## Proteome of a dark-grown ofloxacin-bleached Euglena gracilis mutant before light exposure [1-352 of 705]

Treating Euglena gracilis with the antibiotic ofloxacin produced B2, a permanently bleached strain that has lost much of its chloroplast genome and cannot make chlorophyll. B2 cells were grown in darkness for months on a medium with ethanol, then sampled just before being moved into light. Proteins were identified against a database of euglenid sequences, so many carry names from the related species Eutreptiella gymnastica.

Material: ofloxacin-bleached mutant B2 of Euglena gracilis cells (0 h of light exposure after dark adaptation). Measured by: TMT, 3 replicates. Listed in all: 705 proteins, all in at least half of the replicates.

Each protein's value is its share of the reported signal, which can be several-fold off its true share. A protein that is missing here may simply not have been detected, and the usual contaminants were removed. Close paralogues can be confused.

* MS-ICL Malate synthase from Euglena gracilis | 5.1%
* HSP60 Chaperonin CPN60, mitochondrial from Euglena gracilis | 2.4%
* Q9AQV5 Tubulin beta chain from Euglena gracilis | 2.1%
* PNO Pyruvate dehydrogenase [NADP(+)], mitochondrial from Euglena gracilis | 2%
* gapC Glyceraldehyde-3-phosphate dehydrogenase from Euglena gracilis | 1.9%
* eno02 Phosphopyruvate hydratase from Euglena gracilis | 1.9%
* Q6VEG6 Triosephosphate isomerase from Euglena gracilis | 1.9%
* PGKS Phosphoglycerate kinase from Euglena gracilis | 1.7%
* EGYM00163_25341 Calmodulin from Eutreptiella gymnastica | 1.5%
* EGYM00163_24422 ATP synthase subunit beta from Eutreptiella gymnastica | 1.5%
* Q6WGI4 Heat shock protein 70 from Euglena gracilis | 1.4%
* EGYM00163_38984 Uncharacterized protein from Eutreptiella gymnastica | 1.3%
* Q6WGI5 Heat shock protein 90 from Euglena gracilis | 1.1%
* Q9FPM7 Porin-like protein from Euglena gracilis | 1.1%
* Q9AQX2 Tubulin alpha chain from Euglena gracilis | 1.1%
* P43264 Ubiquinol-cytochrome-c reductase complex core protein I, mitochondrial from Euglena gracilis | 0.98%
* EF2 Elongation factor 2 from Euglena gracilis | 0.98%
* P43265 Ubiquinol-cytochrome-c reductase complex core protein 2, mitochondrial from Euglena gracilis | 0.94%
* MCM Methylmalonyl-CoA mutase from Euglena gracilis | 0.8%
* C1K9T9 Elongation factor 1-alpha from Euglena gracilis | 0.73%
* EGYM00163_30844 60S ribosomal protein L40 from Eutreptiella gymnastica | 0.71%
* Q9ZNY3 Calreticulin from Euglena gracilis | 0.69%
* EGYM00163_20665 Phosphoglycerate mutase from Eutreptiella gymnastica | 0.69%
* prx1 Peroxiredoxin from Euglena gracilis | 0.68%
* EGYM00163_42355 14_3_3 domain-containing protein from Eutreptiella gymnastica | 0.63%
* P00076 Cytochrome c from Euglena gracilis | 0.61%
* EGYM00392_15482 Uncharacterized protein from Eutreptiella gymnastica | 0.6%
* EGYM00163_35087 Uncharacterized protein from Eutreptiella gymnastica | 0.56%
* MATX Methionine adenosyltransferase from Euglena gracilis | 0.55%
* gnd 6-phosphogluconate dehydrogenase, decarboxylating from Euglena gracilis | 0.51%
* A0A0F7R290 Putative 3-ketoacyl-CoA thiolase from Euglena gracilis | 0.49%
* EGYM00163_29123 Uncharacterized protein from Eutreptiella gymnastica | 0.48%
* prx3 Peroxiredoxin from Euglena gracilis | 0.47%
* P20114 Cytochrome c1, heme protein from Euglena gracilis | 0.47%
* EGYM00163_522 Kinesin motor domain-containing protein from Eutreptiella gymnastica | 0.46%
* Adh NAD-dependent alcohol dehydrogenase from Euglena gracilis | 0.45%
* alc Fructose-bisphosphate aldolase from Euglena gracilis | 0.44%
* Q84T13 L-3-hydroxyacyl-CoA dehydrogenase subunit from Euglena gracilis | 0.44%
* egldpl Laminaridextrin phosphorylase-like protein from Euglena gracilis | 0.43%
* EGYM00163_36134 GTP-binding nuclear protein from Eutreptiella gymnastica | 0.41%
* EGYM00392_30340 Polyadenylate-binding protein from Eutreptiella gymnastica | 0.41%
* EGYM00392_46367 Uncharacterized protein from Eutreptiella gymnastica | 0.41%
* EGYM00163_2321 Uncharacterized protein from Eutreptiella gymnastica | 0.39%
* OPRT-OMPDC OMPdecase from Euglena gracilis | 0.38%
* A0A0S3IUP6 Glyceraldehyde-3-phosphate dehydrogenase from Euglena gracilis | 0.38%
* EGYM00163_36960 Uncharacterized protein from Eutreptiella gymnastica | 0.38%
* EGYM00163_45974 Uncharacterized protein from Eutreptiella gymnastica | 0.37%
* lpd Dihydrolipoyl dehydrogenase from Euglena gracilis | 0.37%
* O65204 Actin from Euglena gracilis | 0.37%
* EGYM00392_23821 KH type-2 domain-containing protein from Eutreptiella gymnastica | 0.37%
* B5THA2 Calmodulin 2 from Euglena gracilis | 0.36%
* EGYM00163_25490 H(+)-exporting diphosphatase from Eutreptiella gymnastica | 0.36%
* A0A1L3A3A3 Glutamyl-tRNA synthetase from Euglena gracilis | 0.35%
* Q6KCM0 Dihydrolipoyllysine-residue acetyltransferase from Euglena gracilis | 0.35%
* PGKP Phosphoglycerate kinase from Euglena gracilis | 0.35%
* EGYM00163_31276 Peptidyl-prolyl cis-trans isomerase from Eutreptiella gymnastica | 0.34%
* A0A0F7R2C4 Putative 3-ketoacyl-CoA thiolase from Euglena gracilis | 0.33%
* APR Adenosine 5'-phosphosulfate reductase from Euglena gracilis | 0.32%
* EGYM00163_35682 Uncharacterized protein from Eutreptiella gymnastica | 0.32%
* EGYM00163_7375 Guanine nucleotide-binding protein subunit beta-like protein from Eutreptiella gymnastica | 0.32%
* Q4VG15 Nop58p from Euglena gracilis | 0.32%
* EGYM00163_292 Uncharacterized protein from Eutreptiella gymnastica | 0.31%
* EGYM00392_39642 Malate dehydrogenase from Eutreptiella gymnastica | 0.31%
* EGYM00392_14727 TPR_REGION domain-containing protein from Eutreptiella gymnastica | 0.31%
* EGYM00392_7733 Uncharacterized protein from Eutreptiella gymnastica | 0.31%
* EGYM00163_18853 Acetohydroxy-acid reductoisomerase from Eutreptiella gymnastica | 0.31%
* EGYM00163_22163 Serine hydroxymethyltransferase from Eutreptiella gymnastica | 0.3%
* A0A2I6SUQ9 Beta-1,3-glucan phosphorylase from Euglena gracilis | 0.3%
* A0A1L3A3S0 Coproporphyrinogen oxidase from Euglena gracilis | 0.3%
* EGYM00392_46458 Uncharacterized protein from Eutreptiella gymnastica | 0.29%
* EGYM00392_47956 Uncharacterized protein from Eutreptiella gymnastica | 0.29%
* 2-ogdc 2-oxoglutarate decarboxylase from Euglena gracilis | 0.29%
* pdh Pyruvate dehydrogenase E1 component subunit alpha from Euglena gracilis | 0.28%
* PRK Phosphopentokinase from Euglena gracilis | 0.28%
* EGYM00392_5090 2Fe-2S ferredoxin-type domain-containing protein from Eutreptiella gymnastica | 0.28%
* S5R7Q0 Calcineurin B-like protein from Euglena gracilis | 0.27%
* EGYM00392_38941 Uncharacterized protein from Eutreptiella gymnastica | 0.27%
* Q39720 Cytoskeletal protein from Euglena gracilis | 0.27%
* EGYM00163_26031 Uncharacterized protein from Eutreptiella gymnastica | 0.26%
* B5THA4 Calcium ion binding protein from Euglena gracilis | 0.26%
* EGYM00163_27978 Uncharacterized protein from Eutreptiella gymnastica | 0.26%
* A6YAZ6 Transketolase from Euglena gracilis | 0.26%
* EGYM00163_46166 Pyruvate, phosphate dikinase from Eutreptiella gymnastica | 0.26%
* EGYM00163_41854 AAA domain-containing protein from Eutreptiella gymnastica | 0.25%
* EGYM00163_50077 S10_plectin domain-containing protein from Eutreptiella gymnastica | 0.25%
* EGYM00163_32257 NAC-A/B domain-containing protein from Eutreptiella gymnastica | 0.25%
* EGYM00392_12999 Uncharacterized protein from Eutreptiella gymnastica | 0.25%
* EGYM00163_39597 Uncharacterized protein from Eutreptiella gymnastica | 0.25%
* EGYM00163_22308 Uncharacterized protein from Eutreptiella gymnastica | 0.24%
* EGYM00163_23815 Uncharacterized protein from Eutreptiella gymnastica | 0.24%
* EGYM00163_2170 Uncharacterized protein from Eutreptiella gymnastica | 0.23%
* A0A142D9X7 Ornithine transcarbamylase from Euglena gracilis | 0.23%
* EGYM00163_30793 Uncharacterized protein from Eutreptiella gymnastica | 0.23%
* EGYM00163_21949 Uncharacterized protein from Eutreptiella gymnastica | 0.23%
* EGYM00163_35128 AAA domain-containing protein from Eutreptiella gymnastica | 0.23%
* EGYM00163_39035 Glutamine amidotransferase type-2 domain-containing protein from Eutreptiella gymnastica | 0.22%
* EGYM00163_49060 AAA domain-containing protein from Eutreptiella gymnastica | 0.22%
* Q4VH13 60S ribosomal protein L7a from Euglena gracilis | 0.22%
* Q04732 Calcium-binding acidic-repeat protein from Euglena gracilis | 0.22%
* EGYM00163_25400 Uncharacterized protein from Eutreptiella gymnastica | 0.22%
* EgFBPaseIII Fructose-bisphosphatase from Euglena gracilis | 0.21%
* prx4 Peroxiredoxin from Euglena gracilis | 0.21%
* CYP97F2 Carotene hydroxylase from Euglena gracilis | 0.21%
* EGYM00392_16259 Pyruvate, phosphate dikinase from Eutreptiella gymnastica | 0.21%
* B5THA3 Protein kinase A from Euglena gracilis | 0.21%
* EGYM00163_19665 Uncharacterized protein from Eutreptiella gymnastica | 0.21%
* EGYM00392_16272 Histone H2B from Eutreptiella gymnastica | 0.21%
* Q0IKM1 Transketolase from Euglena gracilis | 0.2%
* EGYM00392_10254 Histone H4 from Eutreptiella gymnastica | 0.2%
* EGYM00392_1284 Pyruvate kinase from Eutreptiella gymnastica | 0.2%
* EGYM00392_5721 Uncharacterized protein from Eutreptiella gymnastica | 0.2%
* EGYM00163_51508 RuvB-like helicase from Eutreptiella gymnastica | 0.2%
* S5RUB3 Centrin from Euglena gracilis | 0.2%
* EGYM00392_13777 Uncharacterized protein from Eutreptiella gymnastica | 0.19%
* EGYM00392_15434 Uncharacterized protein from Eutreptiella gymnastica | 0.19%
* EGYM00163_33102 DBC1 domain-containing protein from Eutreptiella gymnastica | 0.19%
* WSD2 Diacylglycerol O-acyltransferase from Euglena gracilis | 0.19%
* atpB ATP synthase subunit beta, chloroplastic from Euglena gracilis | 0.19%
* EGYM00163_42647 Uncharacterized protein from Eutreptiella gymnastica | 0.18%
* EGYM00163_45443 Arginyl-tRNA synthetase from Eutreptiella gymnastica | 0.18%
* EGYM00392_8086 (2R,3S)-2-methylisocitrate dehydratase from Eutreptiella gymnastica | 0.18%
* rpl12 50S ribosomal protein L12, chloroplastic from Euglena gracilis | 0.18%
* C0LMQ2 Calmodulin 5 from Euglena gracilis | 0.18%
* EGYM00392_11060 HP domain-containing protein from Eutreptiella gymnastica | 0.18%
* EGYM00392_14036 Uncharacterized protein from Eutreptiella gymnastica | 0.18%
* EGYM00163_1404 H(+)-transporting two-sector ATPase from Eutreptiella gymnastica | 0.18%
* EGYM00163_20225 Uncharacterized protein from Eutreptiella gymnastica | 0.17%
* EGYM00163_540 3-isopropylmalate dehydrogenase from Eutreptiella gymnastica | 0.17%
* EGYM00392_5078 Enoyl-CoA hydratase from Eutreptiella gymnastica | 0.17%
* S5RAK9 SPRY domain-containing SOCS box protein from Euglena gracilis | 0.17%
* EGYM00163_37526 Uncharacterized protein from Eutreptiella gymnastica | 0.17%
* EGYM00163_23753 Clathrin heavy chain from Eutreptiella gymnastica | 0.17%
* EGYM00392_11873 Uncharacterized protein from Eutreptiella gymnastica | 0.17%
* EGYM00163_44717 Non-specific serine/threonine protein kinase from Eutreptiella gymnastica | 0.16%
* EGYM00163_23255 Uncharacterized protein from Eutreptiella gymnastica | 0.16%
* EGYM00163_17503 AAA domain-containing protein from Eutreptiella gymnastica | 0.16%
* tufA Elongation factor Tu, chloroplastic from Euglena gracilis | 0.16%
* EGYM00392_47063 Succinate dehydrogenase [ubiquinone] flavoprotein subunit, mitochondrial from Eutreptiella gymnastica | 0.16%
* EGYM00392_34525 Phosphoserine transaminase from Eutreptiella gymnastica | 0.16%
* EGYM00163_35590 TFG domain-containing protein from Eutreptiella gymnastica | 0.16%
* EGYM00163_1027 Uncharacterized protein from Eutreptiella gymnastica | 0.16%
* Nop1p Fibrillarin from Euglena gracilis | 0.16%
* E6Y2N7 ADP,ATP carrier protein from Euglena gracilis | 0.16%
* EGYM00392_23572 AAA domain-containing protein from Eutreptiella gymnastica | 0.15%
* EGYM00163_34868 Uncharacterized protein from Eutreptiella gymnastica | 0.15%
* EGYM00392_28114 MPN domain-containing protein from Eutreptiella gymnastica | 0.15%
* EGYM00163_25348 Uncharacterized protein from Eutreptiella gymnastica | 0.15%
* EGYM00163_39458 Uncharacterized protein from Eutreptiella gymnastica | 0.15%
* EGYM00392_11966 RuvB-like helicase from Eutreptiella gymnastica | 0.15%
* EGYM00392_15971 Acetyl-CoA carboxylase from Eutreptiella gymnastica | 0.15%
* chlI Mg-protoporphyrin IX chelatase from Euglena gracilis | 0.15%
* EGYM00163_47111 Nascent polypeptide-associated complex subunit beta from Eutreptiella gymnastica | 0.15%
* EGYM00163_16598 Arf-GAP domain-containing protein from Eutreptiella gymnastica | 0.15%
* EGYM00163_21402 Alba domain-containing protein from Eutreptiella gymnastica | 0.14%
* EGYM00163_35591 Uncharacterized protein from Eutreptiella gymnastica | 0.14%
* EGYM00163_48339 PCI domain-containing protein from Eutreptiella gymnastica | 0.14%
* EGYM00392_36929 Uncharacterized protein from Eutreptiella gymnastica | 0.14%
* EGYM00163_30360 SER_THR_PHOSPHATASE domain-containing protein from Eutreptiella gymnastica | 0.14%
* EGYM00163_49847 AIR carboxylase from Eutreptiella gymnastica | 0.14%
* EGYM00163_35547 Uncharacterized protein from Eutreptiella gymnastica | 0.14%
* EGL Endo-1,3-beta-glucanase from Euglena gracilis | 0.14%
* A0A2R4IKY2 Glycylpeptide N-tetradecanoyltransferase from Euglena gracilis | 0.14%
* EGYM00163_26845 Plug_translocon domain-containing protein from Eutreptiella gymnastica | 0.13%
* rnr Adenosylcobalamin-dependent ribonucleoside-triphosphate reductase from Euglena gracilis | 0.13%
* EGYM00392_11798 HATPase_c domain-containing protein from Eutreptiella gymnastica | 0.13%
* EGYM00163_16749 S1 motif domain-containing protein from Eutreptiella gymnastica | 0.13%
* EGYM00392_24430 Uncharacterized protein from Eutreptiella gymnastica | 0.13%
* EGYM00163_20378 Isoleucyl-tRNA synthetase from Eutreptiella gymnastica | 0.13%
* EGYM00163_27679 HP domain-containing protein from Eutreptiella gymnastica | 0.13%
* EGYM00163_52409 Uncharacterized protein from Eutreptiella gymnastica | 0.13%
* EGYM00163_44208 Uncharacterized protein from Eutreptiella gymnastica | 0.13%
* SBP Fructose-bisphosphatase from Euglena gracilis | 0.13%
* PSBO Oxygen-evolving enhancer protein 1, chloroplastic from Euglena gracilis | 0.13%
* EGYM00163_16315 Proteasome subunit alpha type from Eutreptiella gymnastica | 0.13%
* GSL2 Beta-1,3-glucan synthase from Euglena gracilis | 0.13%
* EGYM00163_35465 Uncharacterized protein from Eutreptiella gymnastica | 0.12%
* EGYM00163_36926 Citrate synthase from Eutreptiella gymnastica | 0.12%
* EGYM00163_51584 Serine hydroxymethyltransferase from Eutreptiella gymnastica | 0.12%
* Q9LL82 Cbf5p from Euglena gracilis | 0.12%
* EGYM00163_7214 Ribosomal protein from Eutreptiella gymnastica | 0.12%
* TER Trans-2-enoyl-CoA reductase from Euglena gracilis | 0.12%
* EGYM00392_26418 Uncharacterized protein from Eutreptiella gymnastica | 0.12%
* EPK2 cAMP-dependent protein kinase catalytic subunit from Euglena gracilis | 0.12%
* EGYM00392_38191 Uncharacterized protein from Eutreptiella gymnastica | 0.12%
* EGYM00163_18198 Coatomer subunit delta from Eutreptiella gymnastica | 0.12%
* eno29 Phosphopyruvate hydratase from Euglena gracilis | 0.12%
* EGYM00163_19382 Uncharacterized protein from Eutreptiella gymnastica | 0.12%
* EGYM00163_41767 Aspartyl-tRNA synthetase from Eutreptiella gymnastica | 0.12%
* EGYM00163_30998 Fumarate hydratase from Eutreptiella gymnastica | 0.12%
* EGYM00163_40986 Uncharacterized protein from Eutreptiella gymnastica | 0.12%
* EGYM00392_7412 Polyadenylate-binding protein from Eutreptiella gymnastica | 0.12%
* EGYM00392_5261 Lysine--tRNA ligase from Eutreptiella gymnastica | 0.12%
* Q4VG17 Ribonucloprotein from Euglena gracilis | 0.12%
* EGYM00392_47945 Uncharacterized protein from Eutreptiella gymnastica | 0.12%
* EGYM00163_36562 AAA domain-containing protein from Eutreptiella gymnastica | 0.12%
* A0A1L3A3U9 Coproporphyrinogen oxidase from Euglena gracilis | 0.12%
* EGYM00163_34229 Clathrin light chain from Eutreptiella gymnastica | 0.12%
* A0A2R4IKX8 Rheb2 from Euglena gracilis | 0.12%
* EGYM00163_44857 Glycine cleavage system P protein from Eutreptiella gymnastica | 0.12%
* EGYM00163_39037 Tr-type G domain-containing protein from Eutreptiella gymnastica | 0.12%
* Lhca5 Chloroplast light-harvesting complex I protein from Euglena gracilis | 0.12%
* EGYM00163_22746 Eukaryotic translation initiation factor 5A from Eutreptiella gymnastica | 0.12%
* EGYM00163_6741 40S ribosomal protein S3a from Eutreptiella gymnastica | 0.11%
* EGYM00392_39676 Aconitate hydratase from Eutreptiella gymnastica | 0.11%
* EGYM00392_48796 Uncharacterized protein from Eutreptiella gymnastica | 0.11%
* Q39721 Cytoskeletal protein from Euglena gracilis | 0.11%
* EGYM00392_27632 Uncharacterized protein from Eutreptiella gymnastica | 0.11%
* EGYM00163_23927 Prohibitin from Eutreptiella gymnastica | 0.11%
* EGYM00163_20289 Uncharacterized protein from Eutreptiella gymnastica | 0.11%
* EGYM00392_99 SOR_SNZ domain-containing protein from Eutreptiella gymnastica | 0.11%
* EGYM00163_42648 V-ATPase_H_C domain-containing protein from Eutreptiella gymnastica | 0.11%
* EGYM00163_25550 Uncharacterized protein from Eutreptiella gymnastica | 0.11%
* EGYM00163_40970 Uncharacterized protein from Eutreptiella gymnastica | 0.11%
* EGYM00392_19373 Ribosomal_S7 domain-containing protein from Eutreptiella gymnastica | 0.11%
* EGYM00392_31050 Uncharacterized protein from Eutreptiella gymnastica | 0.11%
* EGYM00392_12800 Uncharacterized protein from Eutreptiella gymnastica | 0.11%
* EGYM00163_34193 26S proteasome regulatory subunit RPN11 from Eutreptiella gymnastica | 0.11%
* EGYM00392_15572 3-isopropylmalate dehydratase from Eutreptiella gymnastica | 0.11%
* EGYM00392_28878 Uncharacterized protein from Eutreptiella gymnastica | 0.11%
* FBP Fructose-bisphosphatase from Euglena gracilis | 0.11%
* EGYM00392_47944 Uncharacterized protein from Eutreptiella gymnastica | 0.1%
* EGYM00163_254 Uncharacterized protein from Eutreptiella gymnastica | 0.1%
* EGYM00163_44649 Uncharacterized protein from Eutreptiella gymnastica | 0.1%
* EGYM00163_38231 Valyl-tRNA synthetase from Eutreptiella gymnastica | 0.1%
* TIM Triosephosphate isomerase from Euglena gracilis | 0.1%
* EGYM00163_39563 Matrin-type domain-containing protein from Eutreptiella gymnastica | 0.1%
* EGYM00163_21470 Alba domain-containing protein from Eutreptiella gymnastica | 0.1%
* EGYM00392_2612 zf-CHCC domain-containing protein from Eutreptiella gymnastica | 0.1%
* GNL Lactonase from Euglena gracilis | 0.1%
* EGYM00163_31327 PCI domain-containing protein from Eutreptiella gymnastica | 0.1%
* EGYM00163_26045 Uncharacterized protein from Eutreptiella gymnastica | 0.1%
* DHOD Dihydroorotate dehydrogenase (quinone), mitochondrial from Euglena gracilis | 0.1%
* A0A1L3A3G8 Hydroxymethylbilane synthase from Euglena gracilis | 0.1%
* EGYM00163_34738 Kinesin motor domain-containing protein from Eutreptiella gymnastica | 0.099%
* ntr2 NADPH-dependent thioredoxin reductase from Euglena gracilis | 0.099%
* EGYM00163_50276 Ribosomal_L18_c domain-containing protein from Eutreptiella gymnastica | 0.099%
* EGYM00163_21937 D-3-phosphoglycerate dehydrogenase from Eutreptiella gymnastica | 0.098%
* EGYM00392_18786 Uncharacterized protein from Eutreptiella gymnastica | 0.098%
* EGYM00392_45044 Uncharacterized protein from Eutreptiella gymnastica | 0.098%
* EGYM00163_30399 Inosine-5'-monophosphate dehydrogenase from Eutreptiella gymnastica | 0.098%
* ntr3 Thioredoxin reductase from Euglena gracilis | 0.097%
* EGYM00163_43696 Uncharacterized protein from Eutreptiella gymnastica | 0.097%
* A0A1L3A426 Plastid uroporphyrinogen decarboxylase isoform 3 from Euglena gracilis | 0.096%
* EGYM00163_18251 Uncharacterized protein from Eutreptiella gymnastica | 0.095%
* EGYM00163_34190 Uncharacterized protein from Eutreptiella gymnastica | 0.094%
* prx2 Peroxiredoxin from Euglena gracilis | 0.094%
* EGYM00163_46052 Uncharacterized protein from Eutreptiella gymnastica | 0.093%
* EGYM00163_49005 Ubiquitinyl hydrolase 1 from Eutreptiella gymnastica | 0.093%
* EGYM00163_52655 Nuclear cap-binding protein subunit 2 from Eutreptiella gymnastica | 0.092%
* EGYM00392_19655 Coatomer subunit alpha from Eutreptiella gymnastica | 0.092%
* EGYM00392_18266 Aconitate hydratase from Eutreptiella gymnastica | 0.092%
* EGYM00392_23092 Uncharacterized protein from Eutreptiella gymnastica | 0.092%
* RPL10 Large ribosomal subunit protein uL16 from Euglena gracilis | 0.091%
* EGYM00392_1522 S1-like domain-containing protein from Eutreptiella gymnastica | 0.091%
* EGYM00163_50023 Lactoylglutathione lyase from Eutreptiella gymnastica | 0.091%
* EGYM00163_50231 Alanine--tRNA ligase from Eutreptiella gymnastica | 0.091%
* EGYM00163_39391 Uncharacterized protein from Eutreptiella gymnastica | 0.089%
* EGYM00163_29721 Serine/threonine-protein phosphatase from Eutreptiella gymnastica | 0.089%
* EGYM00392_42492 Uncharacterized protein from Eutreptiella gymnastica | 0.089%
* EGYM00392_53736 Phenylalanyl-tRNA synthetase beta subunit from Eutreptiella gymnastica | 0.088%
* EGYM00163_1012 PPIase cyclophilin-type domain-containing protein from Eutreptiella gymnastica | 0.087%
* EGYM00163_10317 M16C_associated domain-containing protein from Eutreptiella gymnastica | 0.087%
* EGYM00392_10424 V-type proton ATPase subunit C from Eutreptiella gymnastica | 0.087%
* EGYM00392_24147 SRP_SPB domain-containing protein from Eutreptiella gymnastica | 0.087%
* EGYM00163_31360 Uncharacterized protein from Eutreptiella gymnastica | 0.086%
* crtQ 9,9'-di-cis-zeta-carotene desaturase from Euglena gracilis | 0.086%
* pacA Photoactivated adenylate cyclase subunit alpha from Euglena gracilis | 0.086%
* EGYM00163_11766 Sulfate adenylyltransferase from Eutreptiella gymnastica | 0.085%
* EGYM00163_5418 Uncharacterized protein from Eutreptiella gymnastica | 0.085%
* EGYM00392_22976 Uncharacterized protein from Eutreptiella gymnastica | 0.085%
* EGYM00163_17961 Complex1_49kDa domain-containing protein from Eutreptiella gymnastica | 0.085%
* EGYM00163_15428 FCP1 homology domain-containing protein from Eutreptiella gymnastica | 0.085%
* EGYM00392_43876 Uncharacterized protein from Eutreptiella gymnastica | 0.085%
* EGYM00163_47943 S5 DRBM domain-containing protein from Eutreptiella gymnastica | 0.084%
* EGYM00163_43956 Uncharacterized protein from Eutreptiella gymnastica | 0.084%
* EGYM00163_10678 Acetolactate synthase from Eutreptiella gymnastica | 0.083%
* EGYM00392_34676 Uncharacterized protein from Eutreptiella gymnastica | 0.083%
* EGYM00163_51374 MHD domain-containing protein from Eutreptiella gymnastica | 0.083%
* EGYM00163_50656 Uncharacterized protein from Eutreptiella gymnastica | 0.083%
* Q27SQ2 Aldo/keto reductase from Euglena gracilis | 0.082%
* A0A1L3A3C6 Glutamate-1-semialdehyde 2,1-aminomutase from Euglena gracilis | 0.082%
* A0A1L3A2Y0 Glutamyl-tRNA synthetase from Euglena gracilis | 0.082%
* RBCS Ribulose bisphosphate carboxylase small subunit, chloroplastic from Euglena gracilis | 0.082%
* EGYM00163_46867 Uncharacterized protein from Eutreptiella gymnastica | 0.081%
* EGYM00392_42502 Uncharacterized protein from Eutreptiella gymnastica | 0.081%
* EGYM00163_31585 PHB domain-containing protein from Eutreptiella gymnastica | 0.081%
* A0A1B0UW92 Ribulose-1,5-bisphosphate carboxylase/oxygenase activase from Euglena gracilis | 0.081%
* EGYM00163_3308 Seryl-tRNA synthetase from Eutreptiella gymnastica | 0.081%
* EGYM00163_523 Clp R domain-containing protein from Eutreptiella gymnastica | 0.08%
* EGYM00163_2388 Uncharacterized protein from Eutreptiella gymnastica | 0.08%
* EGYM00163_48101 Uncharacterized protein from Eutreptiella gymnastica | 0.08%
* A0A0S3ITV0 Glyceraldehyde-3-phosphate dehydrogenase from Euglena gracilis | 0.08%
* EGYM00163_38411 Uncharacterized protein from Eutreptiella gymnastica | 0.079%
* EGYM00392_231 Asparagine synthase (glutamine-hydrolyzing) from Eutreptiella gymnastica | 0.079%
* CYP97H1 Carotene hydroxylase from Euglena gracilis | 0.079%
* EGYM00163_36674 MPN domain-containing protein from Eutreptiella gymnastica | 0.078%
* EGYM00163_33271 Uncharacterized protein from Eutreptiella gymnastica | 0.078%
* EGYM00163_17797 Aminomethyltransferase from Eutreptiella gymnastica | 0.077%
* EGYM00163_47501 Uncharacterized protein from Eutreptiella gymnastica | 0.077%
* EGYM00163_30188 Protein kinase domain-containing protein from Eutreptiella gymnastica | 0.077%
* EGYM00163_50568 Ras-related protein Rab from Eutreptiella gymnastica | 0.077%
* EGYM00392_41627 Peptidyl-prolyl cis-trans isomerase from Eutreptiella gymnastica | 0.076%
* EGYM00163_43657 Pyruvate carboxyltransferase domain-containing protein from Eutreptiella gymnastica | 0.076%
* EGYM00392_27929 Uncharacterized protein from Eutreptiella gymnastica | 0.076%
* EGYM00392_7899 Fructose-bisphosphate aldolase from Eutreptiella gymnastica | 0.076%
* EGYM00163_38791 Uncharacterized protein from Eutreptiella gymnastica | 0.075%
* EGYM00163_51192 Transaldolase from Eutreptiella gymnastica | 0.075%
* EGYM00392_33755 AAA domain-containing protein from Eutreptiella gymnastica | 0.075%
* A0A1L3A3E1 Glutamyl-tRNA reductase from Euglena gracilis | 0.075%
* EGYM00163_43150 Uncharacterized protein from Eutreptiella gymnastica | 0.075%
* EGYM00163_51541 Protein phosphatase from Eutreptiella gymnastica | 0.074%
* EGYM00163_20319 TPR_REGION domain-containing protein from Eutreptiella gymnastica | 0.073%
* apx Ascorbate peroxidase from Euglena gracilis | 0.072%
* EGYM00163_29072 Uncharacterized protein from Eutreptiella gymnastica | 0.072%
* EGYM00163_47403 Clp R domain-containing protein from Eutreptiella gymnastica | 0.072%
* LHCPII Light harvesting chlorophyll a /b binding protein of PSII from Euglena gracilis | 0.072%
* EGYM00392_43832 CoA carboxyltransferase C-terminal domain-containing protein from Eutreptiella gymnastica | 0.071%
* EGYM00163_28496 Uncharacterized protein from Eutreptiella gymnastica | 0.071%
* EGYM00163_31264 Uncharacterized protein from Eutreptiella gymnastica | 0.071%
* COXII Cytochrome c oxidase subunit 2 from Euglena gracilis | 0.071%
* EGYM00163_33247 AAA domain-containing protein from Eutreptiella gymnastica | 0.071%
* EGYM00163_40260 Protein kinase domain-containing protein from Eutreptiella gymnastica | 0.07%
* A0A0S3IU38 Triosephosphate isomerase from Eutreptiella braarudii | 0.07%
* EGYM00163_1679 Electron transfer flavoprotein subunit beta from Eutreptiella gymnastica | 0.069%
* EGYM00163_43288 Ribosomal_S10 domain-containing protein from Eutreptiella gymnastica | 0.069%
* EGYM00163_32610 Uncharacterized protein from Eutreptiella gymnastica | 0.069%
* EGYM00163_39044 W2 domain-containing protein from Eutreptiella gymnastica | 0.068%
* EGYM00163_30688 Small nuclear ribonucleoprotein Sm D2 from Eutreptiella gymnastica | 0.068%
* EGYM00163_39366 Uncharacterized protein from Eutreptiella gymnastica | 0.068%
* EGYM00392_4306 Sm domain-containing protein from Eutreptiella gymnastica | 0.068%
* EGYM00163_7187 Protein kinase domain-containing protein from Eutreptiella gymnastica | 0.068%
* alp Fructose-bisphosphate aldolase from Euglena gracilis | 0.068%
* EGYM00163_26547 CCT-theta from Eutreptiella gymnastica | 0.066%
* EGYM00163_23393 Formylglycinamide ribonucleotide amidotransferase from Eutreptiella gymnastica | 0.066%
* EGYM00163_28011 SPX domain-containing protein from Eutreptiella gymnastica | 0.066%
* EGYM00392_32607 Uncharacterized protein from Eutreptiella gymnastica | 0.065%
* EGYM00163_41169 Prohibitin from Eutreptiella gymnastica | 0.065%
* EGYM00163_51465 Uncharacterized protein from Eutreptiella gymnastica | 0.065%
* EGYM00163_39682 Phosphoenolpyruvate carboxykinase (GTP) from Eutreptiella gymnastica | 0.065%
* EGYM00392_622 Uncharacterized protein from Eutreptiella gymnastica | 0.065%
* EGYM00392_26379 H(+)-transporting two-sector ATPase from Eutreptiella gymnastica | 0.064%
* EGYM00163_50709 Small nuclear ribonucleoprotein Sm D3 from Eutreptiella gymnastica | 0.064%
* EGYM00163_43289 Formyltetrahydrofolate synthetase from Eutreptiella gymnastica | 0.064%
* A0A345VNP8 PCDUF4201 from Euglena gracilis | 0.064%
* EGYM00392_41935 RRM domain-containing protein from Eutreptiella gymnastica | 0.064%
* EGYM00392_7969 Peptidylprolyl isomerase from Eutreptiella gymnastica | 0.063%
* EGYM00392_3058 Uncharacterized protein from Eutreptiella gymnastica | 0.063%
* EGYM00163_27565 Uncharacterized protein from Eutreptiella gymnastica | 0.063%
* EGYM00392_42418 Glycinamide ribonucleotide synthetase from Eutreptiella gymnastica | 0.063%
* EGYM00163_24546 Uncharacterized protein from Eutreptiella gymnastica | 0.063%
* EGYM00163_22373 Uncharacterized protein from Eutreptiella gymnastica | 0.063%
* EGYM00392_38721 Protein kinase domain-containing protein from Eutreptiella gymnastica | 0.063%

Malate synthase, mitochondrial chaperonin CPN60 and pyruvate:NADP+ oxidoreductase sit at the top, which fits heterotrophic growth on ethanol. A few plastid-associated proteins are detected at low levels despite the bleaching, including chloroplast elongation factor Tu and zeta-carotene desaturase.